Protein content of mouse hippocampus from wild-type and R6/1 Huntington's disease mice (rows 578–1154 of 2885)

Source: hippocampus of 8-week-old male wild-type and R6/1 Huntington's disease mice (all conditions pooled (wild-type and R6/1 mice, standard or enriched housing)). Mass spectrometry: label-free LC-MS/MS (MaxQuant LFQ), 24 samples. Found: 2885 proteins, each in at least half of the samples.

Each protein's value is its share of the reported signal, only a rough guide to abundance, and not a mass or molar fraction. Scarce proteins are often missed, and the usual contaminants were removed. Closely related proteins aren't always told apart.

578. Psat1 [Q99K85] [0.022%]
579. Cox6c [Q9CPQ1] [0.022%]
580. Ap3b2 [Q9JME5] [0.022%]
581. Tpp2 [Q64514] [0.022%]
582. Hsd17b10 [O08756] [0.022%]
583. Pafah1b2 [Q61206] [0.022%]
584. Clta [O08585] [0.022%]
585. Rap2b [P61226] [0.022%]
586. Rps3 [P62908] [0.022%]
587. Slc8a2 [Q8K596] [0.022%]
588. Gmfb [Q9CQI3] [0.022%]
589. Rpl7a [P12970] [0.022%]
590. Ube2l3 [P68037] [0.022%]
591. Sgip1 [Q8VD37] [0.022%]
592. Tln2 [Q71LX4] [0.021%]
593. Ddb1 [Q3U1J4] [0.021%]
594. Anxa5 [P48036] [0.021%]
595. Pabpc1 [P29341] [0.021%]
596. Ncl [P09405] [0.021%]
597. Arl8b [Q9CQW2] [0.021%]
598. Pcsk1n [Q9QXV0] [0.021%]
599. Ahcy [P50247] [0.021%]
600. Ryr2 [E9Q401] [0.021%]
601. Caskin1 [Q6P9K8] [0.021%]
602. Ctsd [P18242] [0.021%]
603. Ptges3 [Q9R0Q7] [0.021%]
604. Ank3 [S4R2K9] [0.021%]
605. Psma1 [Q9R1P4] [0.021%]
606. Pgrmc1 [O55022] [0.021%]
607. Dars1 [Q922B2] [0.021%]
608. L1cam [P11627] [0.021%]
609. Gnaz [O70443] [0.021%]
610. Rpl6 [P47911] [0.021%]
611. Ppp1r7 [Q3UM45] [0.021%]
612. Purb [O35295] [0.021%]
613. Myh9 [Q8VDD5] [0.021%]
614. Rpl4 [Q9D8E6] [0.021%]
615. Pdcd6ip [Q9WU78] [0.021%]
616. Etfb [Q9DCW4] [0.021%]
617. Rock2 [P70336] [0.021%]
618. Idh1 [O88844] [0.021%]
619. Vapa [Q9WV55] [0.021%]
620. Ctsb [P10605] [0.021%]
621. Palm [Q9Z0P4] [0.021%]
622. P4hb [P09103] [0.021%]
623. Git1 [Q68FF6] [0.02%]
624. Ndufb9 [Q9CQJ8] [0.02%]
625. Rab5c [P35278] [0.02%]
626. Rps4x [P62702] [0.02%]
627. Pdia6 [Q922R8] [0.02%]
628. Lrpprc [Q6PB66] [0.02%]
629. Ranbp1 [P34022] [0.02%]
630. Slc8a1 [P70414] [0.02%]
631. Epn1 [Q80VP1] [0.02%]
632. Pcmt1 [P23506] [0.02%]
633. Sbf1 [Q6ZPE2] [0.02%]
634. Rufy3 [Q9D394] [0.02%]
635. Ndufs8 [Q8K3J1] [0.02%]
636. Dbnl [Q62418] [0.02%]
637. Clasp2 [Q8BRT1] [0.02%]
638. Ppp3cb [P48453] [0.02%]
639. Ehd3 [Q9QXY6] [0.02%]
640. Akap5 [D3YVF0] [0.02%]
641. Pcbp2 [Q61990] [0.02%]
642. Myl6 [Q60605] [0.02%]
643. Ndrg3 [Q9QYF9] [0.02%]
644. Eef1b [O70251] [0.02%]
645. Ugp2 [Q91ZJ5] [0.019%]
646. Ctnnd2 [O35927] [0.019%]
647. Pde2a [Q922S4] [0.019%]
648. Tom1l2 [Q5SRX1] [0.019%]
649. Adh5 [P28474] [0.019%]
650. Arf5 [P84084] [0.019%]
651. Actr1b [Q8R5C5] [0.019%]
652. Hyou1 [Q9JKR6] [0.019%]
653. Rgs7 [O54829] [0.019%]
654. Gmps [Q3THK7] [0.019%]
655. Psmc4 [Q63570] [0.019%]
656. Prrt2 [E9PUL5] [0.019%]
657. Itpka [Q8R071] [0.019%]
658. Tpt1 [P63028] [0.019%]
659. Stmn1 [P54227] [0.019%]
660. Usp9x [P70398] [0.019%]
661. Glod4 [Q9CPV4] [0.019%]
662. Wdr37 [Q8CBE3] [0.019%]
663. Agap2 [Q3UHD9] [0.019%]
664. Nap1l4 [Q78ZA7] [0.019%]
665. Omg [Q63912] [0.019%]
666. Arpc3 [Q9JM76] [0.019%]
667. Nipsnap2 [O55126] [0.018%]
668. Ndufa6 [Q9CQZ5] [0.018%]
669. Kcnab2 [P62483] [0.018%]
670. St13 [Q99L47] [0.018%]
671. Lta4h [P24527] [0.018%]
672. Eprs1 [Q8CGC7] [0.018%]
673. Ndufb5 [Q9CQH3] [0.018%]
674. Aldh7a1 [Q9DBF1] [0.018%]
675. Mtch2 [Q791V5] [0.018%]
676. Atl1 [Q8BH66] [0.018%]
677. Timm9 [Q9WV98] [0.018%]
678. Lin7c [O88952] [0.018%]
679. Myo18a [Q9JMH9] [0.018%]
680. Ndufs4 [Q9CXZ1] [0.018%]
681. Cdh2 [P15116] [0.018%]
682. Abr [Q5SSL4] [0.018%]
683. Crk [Q64010] [0.018%]
684. Ddx1 [Q91VR5] [0.018%]
685. Cyrib [Q921M7] [0.018%]
686. Camk1d [Q8BW96] [0.018%]
687. Sfxn1 [Q99JR1] [0.018%]
688. Tceal5 [Q8CCT4] [0.018%]
689. Rpl23a [P62751] [0.018%]
690. Nefh [P19246] [0.018%]
691. Rpn2 [Q9DBG6] [0.018%]
692. Gnb5 [P62881] [0.018%]
693. Ak4 [Q9WUR9] [0.018%]
694. Pcca [Q91ZA3] [0.018%]
695. Cmpk1 [Q9DBP5] [0.018%]
696. Dync1i1 [O88485] [0.017%]
697. Arhgap1 [Q5FWK3] [0.017%]
698. Actr3b [Q641P0] [0.017%]
699. Cndp2 [Q9D1A2] [0.017%]
700. Psma6 [Q9QUM9] [0.017%]
701. Plppr4 [Q7TME0] [0.017%]
702. Kbtbd11 [Q8BNW9] [0.017%]
703. Synpo [Q8CC35] [0.017%]
704. Pi4ka [E9Q3L2] [0.017%]
705. Grb2 [Q60631] [0.017%]
706. Mcu [Q3UMR5] [0.017%]
707. Arhgef2 [Q60875] [0.017%]
708. Psmb6 [Q60692] [0.017%]
709. Hspa2 [P17156] [0.017%]
710. Ndufa11 [Q9D8B4] [0.017%]
711. Taldo1 [Q93092] [0.017%]
712. Hnrnpul2 [Q00PI9] [0.017%]
713. Gdap1l1 [Q8VE33] [0.017%]
714. Lmna [P48678] [0.017%]
715. Txn [P10639] [0.016%]
716. Slc32a1 [O35633] [0.016%]
717. Rps3a [P97351] [0.016%]
718. Septin2 [P42208] [0.016%]
719. Coro2b [Q8BH44] [0.016%]
720. Snd1 [Q78PY7] [0.016%]
721. Ppfia3 [P60469] [0.016%]
722. Rpl7 [P14148] [0.016%]
723. Rplp2 [P99027] [0.016%]
724. Tprg1l [Q9DBS2] [0.016%]
725. Mink1 [Q9JM52] [0.016%]
726. Cfl2 [P45591] [0.016%]
727. Psmd2 [Q8VDM4] [0.016%]
728. Prps1 [Q9D7G0] [0.016%]
729. Srsf1 [Q6PDM2] [0.016%]
730. Iqsec1 [E9PUA3] [0.016%]
731. Syncrip [Q7TMK9] [0.016%]
732. Srgap3 [Q812A2] [0.016%]
733. Iars2 [Q8BIJ6] [0.016%]
734. Mtatp8 [P03930] [0.016%]
735. Ddx3x/D1Pas1 [Q62167] [0.016%]
736. Gja1 [P23242] [0.016%]
737. Pip4k2b [Q80XI4] [0.016%]
738. Ahsa1 [Q8BK64] [0.016%]
739. Rplp1 [P47955] [0.016%]
740. Dhx9 [O70133] [0.016%]
741. Rps7 [P62082] [0.016%]
742. Rplp0 [P14869] [0.016%]
743. Pdhx [Q8BKZ9] [0.016%]
744. Lmnb1 [P14733] [0.016%]
745. Aifm1 [Q9Z0X1] [0.016%]
746. Cntnap2 [Q9CPW0] [0.016%]
747. Mapre1 [Q61166] [0.015%]
748. Mif [P34884] [0.015%]
749. Rpl18 [P35980] [0.015%]
750. Mgll [O35678] [0.015%]
751. Auh [Q9JLZ3] [0.015%]
752. Ap2s1 [P62743] [0.015%]
753. Psma2 [P49722] [0.015%]
754. Nars1 [Q8BP47] [0.015%]
755. Twf2 [Q9Z0P5] [0.015%]
756. Rpl12 [P35979] [0.015%]
757. Ndufa7 [Q9Z1P6] [0.015%]
758. Spr [Q91XH5] [0.015%]
759. Ndufa5 [Q9CPP6] [0.015%]
760. Septin9 [Q80UG5] [0.015%]
761. Lonp1 [Q8CGK3] [0.015%]
762. Abhd12 [Q99LR1] [0.015%]
763. Atic [Q9CWJ9] [0.015%]
764. Nptx1 [Q62443] [0.015%]
765. Me1 [P06801] [0.015%]
766. Agk [Q9ESW4] [0.015%]
767. Cyb5r3 [Q9DCN2] [0.015%]
768. Srsf3 [P84104] [0.015%]
769. Cadm1 [Q8R5M8] [0.015%]
770. Coro1b [Q9WUM3] [0.015%]
771. Vapb [Q9QY76] [0.015%]
772. Snap47 [Q8R570] [0.015%]
773. Plxna4 [Q80UG2] [0.015%]
774. Dnm3 [Q8BZ98] [0.015%]
775. Rpn1 [Q91YQ5] [0.015%]
776. Gnas [P63094] [0.015%]
777. Gad2 [P48320] [0.015%]
778. Strap [Q9Z1Z2] [0.015%]
779. Ube2o [Q6ZPJ3] [0.015%]
780. Hprt1 [P00493] [0.015%]
781. Khsrp [Q3U0V1] [0.015%]
782. Ubqln2 [Q9QZM0] [0.015%]
783. Cds2 [Q99L43] [0.015%]
784. Etfdh [Q921G7] [0.015%]
785. Stxbp5 [Q8K400] [0.015%]
786. Slc6a17 [Q8BJI1] [0.015%]
787. Psma5 [Q9Z2U1] [0.015%]
788. Anks1b [Q8BIZ1] [0.015%]
789. Csnk2b [P67871] [0.015%]
790. Ndrg4 [Q8BTG7] [0.015%]
791. Abi1 [Q8CBW3] [0.015%]
792. Pls3 [Q99K51] [0.015%]
793. Ddx39b/Ddx39a [Q9Z1N5] [0.015%]
794. Hadhb [Q99JY0] [0.014%]
795. Madd [A0A0R4J1F4] [0.014%]
796. Ppp1ca [P62137] [0.014%]
797. Acsbg1 [Q99PU5] [0.014%]
798. Nrxn1 [Q9CS84] [0.014%]
799. Tardbp [Q921F2] [0.014%]
800. Lmnb2 [P21619] [0.014%]
801. Ppp2r5e [Q61151] [0.014%]
802. Epha4 [Q03137] [0.014%]
803. Ndufc2 [Q9CQ54] [0.014%]
804. Rogdi [Q3TDK6] [0.014%]
805. Ttyh1 [Q9D3A9] [0.014%]
806. Lap3 [Q9CPY7] [0.014%]
807. Rpl27 [P61358] [0.014%]
808. Diras2 [Q5PR73] [0.014%]
809. Cdk5 [P49615] [0.014%]
810. Hacd3 [Q8K2C9] [0.014%]
811. Sptb [P15508] [0.014%]
812. Pccb [Q99MN9] [0.014%]
813. Crip2 [Q9DCT8] [0.014%]
814. Fahd2a [Q3TC72] [0.014%]
815. Prep [Q9QUR6] [0.014%]
816. Lrrc7 [Q80TE7] [0.014%]
817. Ola1 [Q9CZ30] [0.014%]
818. Rcn2 [Q8BP92] [0.014%]
819. Vars1 [Q9Z1Q9] [0.014%]
820. Rps14 [P62264] [0.014%]
821. Mthfd1 [Q922D8] [0.014%]
822. Tnc [Q80YX1] [0.014%]
823. Scn2a [B1AWN6] [0.014%]
824. Usp14 [Q9JMA1] [0.014%]
825. Synpr [Q8BGN8] [0.014%]
826. Lancl2 [Q9JJK2] [0.014%]
827. Twf1 [Q91YR1] [0.014%]
828. Gsr [P47791] [0.013%]
829. Txnl1 [Q8CDN6] [0.013%]
830. Adam22 [Q9R1V6] [0.013%]
831. Pgd [Q9DCD0] [0.013%]
832. Reep5 [G3X8R0] [0.013%]
833. Cacybp [Q9CXW3] [0.013%]
834. Mapk10 [Q61831] [0.013%]
835. Sugt1 [Q9CX34] [0.013%]
836. Hebp1 [Q9R257] [0.013%]
837. Vps29 [Q9QZ88] [0.013%]
838. Acot13 [Q9CQR4] [0.013%]
839. Snx12 [O70493] [0.013%]
840. Appl1 [Q8K3H0] [0.013%]
841. Ppp2r5d [Q91V89] [0.013%]
842. Dusp3 [Q9D7X3] [0.013%]
843. Apoo [Q9DCZ4] [0.013%]
844. Cdc37 [Q61081] [0.013%]
845. Rps2 [P25444] [0.013%]
846. Itpa [Q9D892] [0.013%]
847. Mpst [Q99J99] [0.013%]
848. Cul3 [Q9JLV5] [0.013%]
849. Serpina3k [P07759] [0.013%]
850. Mtcl3 [Q6NZL0] [0.013%]
851. Gdap1 [O88741] [0.013%]
852. Cops2 [P61202] [0.013%]
853. Gpr158 [Q8C419] [0.013%]
854. Psmd3 [P14685] [0.013%]
855. Psmb1 [O09061] [0.013%]
856. Dlg1 [Q811D0] [0.013%]
857. Gsto1 [O09131] [0.013%]
858. Rab35 [Q6PHN9] [0.013%]
859. Fhl1 [P97447] [0.013%]
860. Ap1m1 [P35585] [0.013%]
861. Ak3 [Q9WTP7] [0.013%]
862. Kif1a [P33173] [0.013%]
863. Psip1 [Q99JF8] [0.013%]
864. Gng2 [P63213] [0.013%]
865. Dynll1 [P63168] [0.013%]
866. Rims1 [Q99NE5] [0.013%]
867. Rpl3 [P27659] [0.013%]
868. Aco1 [P28271] [0.013%]
869. Rpl8 [P62918] [0.013%]
870. Dnaja1 [P63037] [0.013%]
871. Grin1 [P35438] [0.012%]
872. Vcan [Q62059] [0.012%]
873. Pex5l [Q8C437] [0.012%]
874. Pals2 [Q9JLB0] [0.012%]
875. Negr1 [Q80Z24] [0.012%]
876. Rpl15 [Q9CZM2] [0.012%]
877. Calb2 [Q08331] [0.012%]
878. Csde1 [Q91W50] [0.012%]
879. Vcl [Q64727] [0.012%]
880. Pde1a [Q61481] [0.012%]
881. Grin2b [Q01097] [0.012%]
882. Hnrnpa0 [Q9CX86] [0.012%]
883. Chl1 [P70232] [0.012%]
884. Gad1 [P48318] [0.012%]
885. Prkar2b [P31324] [0.012%]
886. Tmsb10 [Q6ZWY8] [0.012%]
887. Alg2 [Q9DBE8] [0.012%]
888. Slc6a11 [P31650] [0.012%]
889. Vps26b [Q8C0E2] [0.012%]
890. Macroh2a1 [Q9QZQ8] [0.012%]
891. Sec14l2 [Q99J08] [0.012%]
892. Kiaa0513 [Q8R0A7] [0.012%]
893. Farsb [Q9WUA2] [0.012%]
894. Anxa7 [Q07076] [0.012%]
895. Rnpep [Q8VCT3] [0.012%]
896. Ppp5c [Q60676] [0.012%]
897. Prpf19 [Q9JMJ4] [0.012%]
898. Scai [Q8C8N2] [0.012%]
899. Map2k4 [P47809] [0.012%]
900. Acp1 [Q9D358] [0.012%]
901. Prdx4 [O08807] [0.012%, found in 21 of 24]
902. Scamp5 [Q9JKD3] [0.012%]
903. Psmc5 [P62196] [0.012%]
904. Acaa2 [Q8BWT1] [0.012%]
905. Hcn1 [O88704] [0.012%]
906. Prkca [P20444] [0.012%]
907. Camk2d [E9Q1W0] [0.012%]
908. Apoa1 [Q00623] [0.012%]
909. Naxd [Q9CZ42] [0.012%]
910. Serpina1c/Serpina1a [Q00896] [0.012%]
911. Samm50 [Q8BGH2] [0.012%]
912. Rpl13 [P47963] [0.012%]
913. Rps9 [Q6ZWN5] [0.012%]
914. Stxbp5l [Q5DQR4] [0.012%]
915. Xpnpep1 [Q6P1B1] [0.012%]
916. Itsn1 [Q9Z0R4] [0.012%]
917. Ykt6 [Q9CQW1] [0.012%]
918. Wdr47 [Q8CGF6] [0.012%]
919. PCP4 [P48539] [0.012%]
920. Oat [P29758] [0.012%]
921. Lgalsl [Q8VED9] [0.012%]
922. Eef1d [A0A0R4J1E2] [0.012%]
923. Tst [P52196] [0.012%]
924. Atp2b4 [Q6Q477] [0.012%]
925. Psmb5 [O55234] [0.012%]
926. Clip2 [Q9Z0H8] [0.012%]
927. Cd47 [A0A2R8W6P0] [0.011%]
928. Maoa [Q64133] [0.011%]
929. Rpl31 [P62900] [0.011%]
930. Acadl [P51174] [0.011%]
931. Psmb4 [P99026] [0.011%]
932. Hepacam [Q640R3] [0.011%]
933. Hagh [Q99KB8] [0.011%]
934. Psma4 [Q9R1P0] [0.011%]
935. Psmc2 [P46471] [0.011%]
936. Fbxo2 [Q80UW2] [0.011%]
937. Ube2d2/Ube2d3 [P62838] [0.011%]
938. Chchd3 [Q9CRB9] [0.011%]
939. Uso1 [Q9Z1Z0] [0.011%]
940. Strn4 [P58404] [0.011%]
941. Eif4b [Q8BGD9] [0.011%]
942. Hnrnph1 [O35737] [0.011%]
943. Unc13a [Q4KUS2] [0.011%]
944. Npm1 [Q61937] [0.011%]
945. Sh3bgrl [Q9JJU8] [0.011%]
946. Pgp [Q8CHP8] [0.011%]
947. Strn [O55106] [0.011%]
948. Trim3 [Q9R1R2] [0.011%]
949. Mapk3 [Q63844] [0.011%]
950. Bpnt1 [A0A1B0GRV0] [0.011%]
951. Psmd1 [Q3TXS7] [0.011%]
952. Capn2 [O08529] [0.011%]
953. Src [P05480] [0.011%]
954. Slc4a10 [Q5DTL9] [0.011%]
955. Ndufb7 [Q9CR61] [0.011%]
956. Sec31a [Q3UPL0] [0.011%]
957. Ndufa2 [Q9CQ75] [0.011%]
958. Dgkg [Q91WG7] [0.011%]
959. Prepl [Q8C167] [0.011%]
960. Mgst3 [Q9CPU4] [0.011%]
961. Gars1 [Q9CZD3] [0.011%]
962. Pck2 [Q8BH04] [0.011%]
963. S100a1 [P56565] [0.011%, found in 19 of 24]
964. Adap1 [E9PY16] [0.011%]
965. Txnrd1 [Q9JMH6] [0.011%]
966. Psma3 [O70435] [0.011%]
967. Naxe [Q8K4Z3] [0.011%]
968. Acat2 [Q8CAY6] [0.011%]
969. Rps11 [P62281] [0.011%]
970. Hnrnpr [Q8VHM5] [0.011%]
971. Cplx1 [P63040] [0.011%]
972. Mtnd5 [P03921] [0.011%, found in 22 of 24]
973. Fbxl16 [A2RT62] [0.011%]
974. Rab3b [Q9CZT8] [0.011%, found in 23 of 24]
975. Agap3 [Q8VHH5] [0.011%]
976. Adss2 [P46664] [0.011%]
977. Cspg5 [Q71M36] [0.011%]
978. Wars1 [P32921] [0.011%]
979. Psmc6 [P62334] [0.011%]
980. Gsta4 [P24472] [0.011%]
981. Por [P37040] [0.011%]
982. Fabp3 [P11404] [0.011%]
983. Tecpr1 [Q80VP0] [0.011%]
984. Impact [O55091] [0.011%]
985. Yars1 [Q91WQ3] [0.01%]
986. Atox1 [O08997] [0.01%]
987. Brk1 [Q91VR8] [0.01%]
988. Gsk3a [Q2NL51] [0.01%]
989. Blmh [Q8R016] [0.01%]
990. Nlgn3 [Q8BYM5] [0.01%]
991. Abi2 [P62484] [0.01%]
992. Mtco1 [P00397] [0.01%]
993. Hnrnpm [Q9D0E1] [0.01%]
994. Ube2v1 [Q9CZY3] [0.01%]
995. Rida [P52760] [0.01%]
996. Aldh1b1 [Q9CZS1] [0.01%]
997. Trim28 [Q62318] [0.01%]
998. Hdgf [P51859] [0.01%]
999. Ppp1r9a [H3BKQ7] [0.01%]
1000. Gabrb1 [P50571] [0.01%]
1001. Ptprd [Q64487] [0.01%]
1002. Eci2 [Q9WUR2] [0.01%]
1003. Dynlrb1 [P62627] [0.01%]
1004. Ndufa13 [Q9ERS2] [0.01%]
1005. Ppm1a [P49443] [0.01%]
1006. Wipf3 [P0C7L0] [0.01%]
1007. Rps12 [P63323] [0.01%]
1008. Fabp7 [P51880] [0.01%]
1009. Ddx6 [P54823] [0.01%]
1010. Dmtn [Q9WV69] [0.01%]
1011. Atp6v1g1 [Q9CR51] [0.01%]
1012. Stx12 [Q9ER00] [0.01%]
1013. Ppfia2 [Q8BSS9] [0.01%]
1014. Ckap5 [A2AGT5] [0.01%]
1015. Akr1b10 [G5E895] [0.01%]
1016. Chordc1 [Q9D1P4] [0.01%]
1017. Lxn [P70202] [0.0099%]
1018. Camk2g [Q923T9] [0.0099%]
1019. Iqgap2 [Q3UQ44] [0.0099%]
1020. Flot2 [Q60634] [0.0099%]
1021. Slc2a3 [P32037] [0.0099%]
1022. Rab5a [Q9CQD1] [0.0099%]
1023. Trio [Q0KL02] [0.0099%]
1024. Ndufv3 [Q3U422] [0.0099%]
1025. Pacs1 [Q8K212] [0.0099%]
1026. Syt2 [P46097] [0.0099%]
1027. Gsn [P13020] [0.0098%]
1028. Cyb5b [Q9CQX2] [0.0098%, found in 23 of 24]
1029. Eps15l1 [Q60902] [0.0098%]
1030. Tfg [Q9Z1A1] [0.0098%]
1031. Nedd8 [P29595] [0.0098%]
1032. Scn2b [Q56A07] [0.0098%]
1033. Scamp1 [Q8K021] [0.0098%]
1034. 2010300C02Rik [E9Q3M9] [0.0097%]
1035. Pgls [Q9CQ60] [0.0097%]
1036. Prpsap2 [Q8R574] [0.0097%]
1037. Kif2a [P28740] [0.0097%]
1038. Rad23b [P54728] [0.0096%]
1039. Ppib [P24369] [0.0096%]
1040. H2az2/H2az1 [Q3THW5] [0.0096%]
1041. Atp5mk [Q78IK2] [0.0095%]
1042. Guk1 [Q64520] [0.0095%]
1043. Uggt1 [Q6P5E4] [0.0095%]
1044. Klc1 [O88447] [0.0095%]
1045. Dnpep [Q9Z2W0] [0.0095%]
1046. Nrxn3 [Q6P9K9] [0.0095%]
1047. PA2G4 [Q9UQ80] [0.0095%]
1048. Glrx3 [Q9CQM9] [0.0094%]
1049. Rbbp9 [O88851] [0.0094%]
1050. Rpl9 [P51410] [0.0094%]
1051. Ppme1 [Q8BVQ5] [0.0094%]
1052. Ppa2 [Q91VM9] [0.0094%]
1053. Serbp1 [Q9CY58] [0.0094%]
1054. Elob [P62869] [0.0093%]
1055. Naca [Q60817] [0.0093%]
1056. Gria3 [B0QZW1] [0.0093%]
1057. Copb2 [O55029] [0.0093%]
1058. Bphl [Q8R164] [0.0093%]
1059. Pygm [Q9WUB3] [0.0093%]
1060. Pdia4 [P08003] [0.0093%]
1061. Uchl3/Uchl4 [Q9JKB1] [0.0093%]
1062. Prmt1 [Q9JIF0] [0.0093%]
1063. Rtcb [Q99LF4] [0.0093%]
1064. Thop1 [Q8C1A5] [0.0092%]
1065. Arl3 [Q9WUL7] [0.0092%]
1066. Adk [P55264] [0.0092%]
1067. Arhgef7 [Q9ES28] [0.0092%]
1068. Ube2m [P61082] [0.0091%]
1069. Eloc [P83940] [0.0091%]
1070. Nptxr [Q99J85] [0.0091%]
1071. Plpp3 [Q99JY8] [0.0091%]
1072. Cask [O70589] [0.0091%]
1073. Nt5c [Q9JM14] [0.0091%]
1074. Setd7 [Q8VHL1] [0.0091%]
1075. Rbmxl1/Rbmx [Q91VM5] [0.009%]
1076. Eif4g1 [Q6NZJ6] [0.009%]
1077. Rpl10a [P53026] [0.009%]
1078. Rnh1 [Q91VI7] [0.009%]
1079. Inpp1 [P49442] [0.009%]
1080. Coro7 [Q9D2V7] [0.009%]
1081. Mpc2 [Q9D023] [0.0089%]
1082. Grhpr [Q91Z53] [0.0089%]
1083. Ass1 [P16460] [0.0089%]
1084. Tbc1d24 [Q3UUG6] [0.0089%]
1085. Dpp3 [Q99KK7] [0.0089%]
1086. Gm49804 [A0A3B2W864] [0.0088%]
1087. G3bp2 [P97379] [0.0088%]
1088. Eif3b [Q8JZQ9] [0.0088%]
1089. Ndufb3 [Q9CQZ6] [0.0088%]
1090. Relch [Q148V7] [0.0087%]
1091. Rap1gap [A2ALS5] [0.0087%]
1092. Shank2 [Q80Z38] [0.0087%]
1093. RTRAF [Q9CQE8] [0.0087%]
1094. Kif5b [Q61768] [0.0087%]
1095. Astn1 [Q61137] [0.0087%]
1096. Ipo5 [Q8BKC5] [0.0086%]
1097. Hexb [P20060] [0.0086%]
1098. Ppm1h [Q3UYC0] [0.0086%]
1099. Rps20 [P60867] [0.0086%]
1100. Gmpr [Q9DCZ1] [0.0085%]
1101. Maob [Q8BW75] [0.0085%]
1102. Gna13 [P27601] [0.0085%]
1103. Ipo7 [Q9EPL8] [0.0085%]
1104. Kars1 [Q99MN1] [0.0085%]
1105. Hgs [Q99LI8] [0.0085%]
1106. Adgrl1 [Q80TR1] [0.0085%]
1107. Ak5 [Q920P5] [0.0085%]
1108. Cnksr2 [Q80YA9] [0.0085%]
1109. Cops6 [O88545] [0.0085%]
1110. Isoc2a [P85094] [0.0084%]
1111. Exog [Q8C163] [0.0084%]
1112. Cops7a [Q9CZ04] [0.0084%]
1113. H1-0 [P10922] [0.0084%]
1114. Inpp4a [Q9EPW0] [0.0084%]
1115. Rpl18a [P62717] [0.0084%]
1116. Afg3l2 [Q8JZQ2] [0.0084%]
1117. Nono [Q99K48] [0.0083%]
1118. Kgd4 [Q9CQX8] [0.0083%]
1119. Cstb [Q62426] [0.0083%]
1120. Cse1l [Q9ERK4] [0.0083%]
1121. Cul5 [Q9D5V5] [0.0083%]
1122. Tnks1bp1 [P58871] [0.0083%]
1123. Eif2s3x [Q9Z0N1] [0.0083%]
1124. Rhog [P84096] [0.0083%]
1125. Nceh1 [Q8BLF1] [0.0083%]
1126. Xpo1 [Q6P5F9] [0.0082%]
1127. Eif3a [P23116] [0.0082%]
1128. Gabra1 [P62812] [0.0082%]
1129. Fkbp3 [Q62446] [0.0082%]
1130. Agl [F8VPN4] [0.0082%]
1131. Dclk2 [Q6PGN3] [0.0082%]
1132. Grm3 [Q9QYS2] [0.0082%]
1133. Plxna1 [P70206] [0.0082%]
1134. Cbr3 [Q8K354] [0.0082%]
1135. Ndufb2 [Q9CPU2] [0.0081%, found in 22 of 24]
1136. Psmd11 [Q8BG32] [0.0081%]
1137. Pcyox1 [Q9CQF9] [0.0081%]
1138. Psmb3 [Q9R1P1] [0.0081%]
1139. Nudc [O35685] [0.0081%]
1140. Adam23 [Q9R1V7] [0.008%]
1141. Nos1 [Q9Z0J4] [0.008%]
1142. Clic4 [Q9QYB1] [0.008%]
1143. Ntrk2 [P15209] [0.008%]
1144. Uba3 [Q8C878] [0.008%]
1145. Rabggta [Q9JHK4] [0.008%]
1146. Fis1 [Q9CQ92] [0.008%]
1147. Tars1 [Q9D0R2] [0.0079%]
1148. Clu [Q06890] [0.0079%]
1149. Pak2 [Q8CIN4] [0.0079%]
1150. Faah [O08914] [0.0079%]
1151. Epm2aip1 [Q8VEH5] [0.0079%]
1152. Get3 [O54984] [0.0079%]
1153. Ensa [P60840] [0.0079%]
1154. Snx27 [Q3UHD6] [0.0079%]